**Escherichia coli K-12 on titanium dioxide nanopillars versus smooth titanium**

Escherichia coli K-12 was grown statically for 24 h either on titanium discs carrying thermally grown titanium dioxide nanopillars (NW-850-5, a dragonfly-wing mimetic surface) or on smooth polished titanium. Cells recovered from each surface were compared by proteomics. The nanopillars deform and penetrate the envelope of some cells, impair growth and raise hydrogen peroxide production.

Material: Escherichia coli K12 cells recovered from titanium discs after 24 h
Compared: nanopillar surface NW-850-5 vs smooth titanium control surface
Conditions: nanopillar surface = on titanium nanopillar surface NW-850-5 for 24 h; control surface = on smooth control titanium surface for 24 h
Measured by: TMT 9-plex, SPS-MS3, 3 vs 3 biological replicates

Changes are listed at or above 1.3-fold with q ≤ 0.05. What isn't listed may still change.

Of 1265 proteins compared, 68 were higher and 73 lower in “nanopillar surface” than in “control surface”.

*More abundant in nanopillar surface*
yncE Uncharacterized protein YncE  15-fold
entB Enterobactin synthase component B  8-fold
fiu Catecholate siderophore receptor Fiu  7.8-fold
entA 2,3-dihydro-2,3-dihydroxybenzoate dehydrogenase  5-fold
gatY D-tagatose-1,6-bisphosphate aldolase subunit GatY  3.1-fold
adhP Alcohol dehydrogenase, propanol-preferring  3-fold
fepB Ferric enterobactin-binding periplasmic protein FepB  3-fold
yqjH NADPH-dependent ferric-chelate reductase  3-fold
ydbH Probable phospholipid transport protein YdbH  2.9-fold
efeO Iron uptake system component EfeO  2.9-fold
entE Enterobactin synthase component E  2.8-fold
yebV Uncharacterized protein YebV  2.8-fold
yfgJ Uncharacterized protein YfgJ  2.7-fold
yiaG Uncharacterized HTH-type transcriptional regulator YiaG  2.6-fold
arnB UDP-4-amino-4-deoxy-L-arabinose--oxoglutarate aminotransferase  2.3-fold
metE 5-methyltetrahydropteroyltriglutamate--homocysteine methyltransferase  2.3-fold
aidB Putative acyl-CoA dehydrogenase AidB  2.3-fold
sufC Probable ATP-dependent transporter SufC  2.2-fold
gadA Glutamate decarboxylase alpha  2.2-fold
zapB Cell division protein ZapB  2.1-fold
pflB Formate acetyltransferase 1  2.1-fold
hinT Purine nucleoside phosphoramidase  2.1-fold
yohF Uncharacterized oxidoreductase YohF  2.1-fold
purU Formyltetrahydrofolate deformylase  2-fold
ymgD Uncharacterized protein YmgD  2-fold
sufB Iron-sulfur cluster assembly protein SufB  2-fold
add Adenosine deaminase  2-fold
ybdR Uncharacterized zinc-type alcohol dehydrogenase-like protein YbdR  2-fold
moaD Molybdopterin synthase sulfur carrier subunit  1.9-fold
selD Selenide, water dikinase  1.8-fold
fruB Multiphosphoryl transfer protein  1.7-fold
adhE Bifunctional aldehyde-alcohol dehydrogenase AdhE  1.7-fold
tktB Transketolase 2  1.7-fold
yhbO Protein/nucleic acid deglycase 2  1.7-fold
aldB Aldehyde dehydrogenase B  1.7-fold
sufD Iron-sulfur cluster assembly protein SufD  1.7-fold
yjbR Uncharacterized protein YjbR  1.7-fold
can Carbonic anhydrase 2  1.7-fold
gatB PTS system galactitol-specific EIIB component  1.7-fold
ygaM Uncharacterized protein YgaM  1.7-fold
poxB Pyruvate dehydrogenase [ubiquinone]  1.7-fold
fldA Flavodoxin 1  1.7-fold
ybiU Uncharacterized protein YbiU  1.6-fold
ybcL UPF0098 protein YbcL  1.6-fold
slyA Transcriptional regulator SlyA  1.6-fold
ybaA Uncharacterized protein YbaA  1.6-fold
yahK Aldehyde reductase YahK  1.6-fold
glsA1 Glutaminase 1  1.6-fold
hdeB Acid stress chaperone HdeB  1.6-fold
yjgR Uncharacterized protein YjgR  1.6-fold
aceB Malate synthase A  1.6-fold
yajO 1-deoxyxylulose-5-phosphate synthase YajO  1.6-fold
gstB Glutathione S-transferase GstB  1.5-fold
moaB Molybdenum cofactor biosynthesis protein B  1.5-fold
yqfB N(4)-acetylcytidine amidohydrolase  1.5-fold
ybdK Putative glutamate--cysteine ligase 2  1.5-fold
ptsI Phosphoenolpyruvate-protein phosphotransferase  1.5-fold
purB Adenylosuccinate lyase  1.4-fold
hslR Heat shock protein 15  1.4-fold
yfcZ UPF0381 protein YfcZ  1.4-fold
qorA Quinone oxidoreductase 1  1.4-fold
pykF Pyruvate kinase I  1.4-fold
yaiA Uncharacterized protein YaiA  1.4-fold
guaB Inosine-5'-monophosphate dehydrogenase  1.4-fold
lpp Major outer membrane lipoprotein Lpp  1.3-fold
fabB 3-oxoacyl-[acyl-carrier-protein] synthase 1  1.3-fold
mtlD Mannitol-1-phosphate 5-dehydrogenase  1.3-fold
menB 1,4-dihydroxy-2-naphthoyl-CoA synthase  1.3-fold

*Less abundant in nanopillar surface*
pspE Thiosulfate sulfurtransferase PspE  7.8-fold
emrA Multidrug export protein EmrA  3.8-fold
hsdR Type I restriction enzyme EcoKI endonuclease subunit  3.4-fold
cheY Chemotaxis protein CheY  3.3-fold
bfr Bacterioferritin  3.1-fold
sodB Superoxide dismutase [Fe]  3-fold
srlD Sorbitol-6-phosphate 2-dehydrogenase  2.7-fold
aphA Class B acid phosphatase  2.6-fold
treC Trehalose-6-phosphate hydrolase  2.5-fold
yggL Uncharacterized protein YggL  2.4-fold
dnaG DNA primase  2.4-fold
cspI Cold shock-like protein CspI  2.4-fold
ftnA Bacterial non-heme ferritin  2.3-fold
sdhA Succinate dehydrogenase flavoprotein subunit  2.3-fold
frdA Fumarate reductase flavoprotein subunit  2.2-fold
pstS Phosphate-binding protein PstS  2.1-fold
erfK Probable L,D-transpeptidase ErfK/SrfK  2.1-fold
yjgL Uncharacterized protein YjgL  2.1-fold
cspB Cold shock-like protein CspB  2-fold
garR 2-hydroxy-3-oxopropionate reductase  2-fold
rluB Ribosomal large subunit pseudouridine synthase B  2-fold
fadH 2,4-dienoyl-CoA reductase [(2E)-enoyl-CoA-producing]  1.9-fold
hybC Hydrogenase-2 large chain  1.9-fold
nuoE NADH-quinone oxidoreductase subunit E  1.9-fold
nagE PTS system N-acetylglucosamine-specific EIICBA component  1.9-fold
nlpD Murein hydrolase activator NlpD  1.8-fold
xylA Xylose isomerase  1.8-fold
malM Maltose operon periplasmic protein  1.8-fold
uxuA Mannonate dehydratase  1.8-fold
rpsL Small ribosomal subunit protein uS12  1.8-fold
narW Probable nitrate reductase molybdenum cofactor assembly chaperone NarW  1.8-fold
yfgM Ancillary SecYEG translocon subunit  1.8-fold
pepE Peptidase E  1.7-fold
mgtA Magnesium-transporting ATPase, P-type 1  1.7-fold
ydcS Bifunctional polyhydroxybutyrate synthase / ABC transporter periplasmic binding protein  1.7-fold
fliC Flagellin  1.7-fold
hisH Imidazole glycerol phosphate synthase subunit HisH  1.7-fold
ydcL Uncharacterized lipoprotein YdcL  1.7-fold
cueO Multicopper oxidase CueO  1.7-fold
rpsT Small ribosomal subunit protein bS20  1.6-fold
nuoF NADH-quinone oxidoreductase subunit F  1.6-fold
uxuB D-mannonate oxidoreductase  1.6-fold
acnB Aconitate hydratase B  1.6-fold
nuoG NADH-quinone oxidoreductase subunit G  1.6-fold
frdB Fumarate reductase iron-sulfur subunit  1.6-fold
rne Ribonuclease E  1.6-fold
ppiD Periplasmic chaperone PpiD  1.6-fold
degP Periplasmic serine endoprotease DegP  1.6-fold
nuoB NADH-quinone oxidoreductase subunit B  1.6-fold
loiP Metalloprotease LoiP  1.6-fold
ydeN Uncharacterized sulfatase YdeN  1.6-fold
ydjA Putative NAD(P)H nitroreductase YdjA  1.6-fold
pspA Phage shock protein A  1.6-fold
mglB D-galactose/methyl-galactoside binding periplasmic protein MglB  1.6-fold
adk Adenylate kinase  1.6-fold
rplB Large ribosomal subunit protein uL2  1.6-fold
ucpA Oxidoreductase UcpA  1.6-fold
rplV Large ribosomal subunit protein uL22  1.5-fold
cspA Cold shock protein CspA  1.5-fold
ampC Beta-lactamase  1.5-fold
ompA Outer membrane protein A  1.5-fold
fdx 2Fe-2S ferredoxin  1.5-fold
ytfJ Uncharacterized protein YtfJ  1.5-fold
glpQ Glycerophosphodiester phosphodiesterase, periplasmic  1.5-fold
cpdB 2',3'-cyclic-nucleotide 2'-phosphodiesterase/3'-nucleotidase  1.4-fold
ansB L-asparaginase 2  1.4-fold
ddpA Probable D,D-dipeptide-binding periplasmic protein DdpA  1.4-fold
modA Molybdate-binding protein ModA  1.4-fold
suhB Nus factor SuhB  1.4-fold
alsB D-allose-binding periplasmic protein  1.4-fold
grxD Glutaredoxin 4  1.4-fold
lsrF 3-hydroxy-5-phosphonooxypentane-2,4-dione thiolase  1.4-fold
kdgK 2-dehydro-3-deoxygluconokinase  1.3-fold

Enterobactin synthesis enzymes (EntA, EntB, EntE) and iron-uptake proteins (Fiu, FepB, EfeO, YqjH) are higher on nanopillars, while the iron-storage proteins bacterioferritin and FtnA and the iron superoxide dismutase SodB are lower. This is the pattern expected when the Fur regulon senses iron limitation, a response that also overlaps with oxidative stress.